**LOC100499634 (Serine hydroxymethyltransferase) in Glycine max**

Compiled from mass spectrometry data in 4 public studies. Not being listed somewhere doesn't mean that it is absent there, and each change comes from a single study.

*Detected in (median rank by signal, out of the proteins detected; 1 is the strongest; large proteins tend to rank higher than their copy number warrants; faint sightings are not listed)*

* leaf — no. 37 of 1900 (3 studies, 17 to 74)
* leaf (Glycine max with Tetranychus urticae) — no. 53 of 840 (1 study)
* root — no. 1700 of 5500 (1 study)